**PC 15:1_18:2**

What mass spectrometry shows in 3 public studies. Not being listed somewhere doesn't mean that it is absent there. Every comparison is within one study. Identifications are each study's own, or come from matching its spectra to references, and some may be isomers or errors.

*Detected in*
• 17CM98 cells (Canis lupus familiaris)  1 study
• Abram cells (Canis lupus familiaris)  1 study
• Angus cells (Canis lupus familiaris)  1 study
• Bliley cells (Canis lupus familiaris)  1 study
• C2 cells (Canis lupus familiaris)  1 study
• CML10C2 cells (Canis lupus familiaris)  1 study
• CML6M cells (Canis lupus familiaris)  1 study
• CMT12 cells (Canis lupus familiaris)  1 study
• CMT27 cells (Canis lupus familiaris)  1 study
• CTAC cells (Canis lupus familiaris)  1 study
• Cindy-HSA cells (Canis lupus familiaris)  1 study
• D17 cells (Canis lupus familiaris)  1 study
• DH82 cells (Canis lupus familiaris)  1 study
• Den-HSA cells (Canis lupus familiaris)  1 study
• Gracie cells (Canis lupus familiaris)  1 study
• HMPOS cells (Canis lupus familiaris)  1 study
• Jones cells (Canis lupus familiaris)  1 study
• Kinsey cells (Canis lupus familiaris)  1 study
• McKinley cells (Canis lupus familiaris)  1 study
• Moresco cells (Canis lupus familiaris)  1 study
• Nike cells (Canis lupus familiaris)  1 study
• OS24 cells (Canis lupus familiaris)  1 study
• OSA8 cells (Canis lupus familiaris)  1 study
• PARKS cells (Canis lupus familiaris)  1 study
• SB cells (Canis lupus familiaris)  1 study
• STSA-1 cells (Canis lupus familiaris)  1 study
• Tyler1 cells (Canis lupus familiaris)  1 study
• Tyler2 cells (Canis lupus familiaris)  1 study
• Yamane cells (Canis lupus familiaris)  1 study
• dedifferentiated liposarcoma cells (Homo sapiens)  1 study
• gastroesophageal junction (Mus musculus)  1 study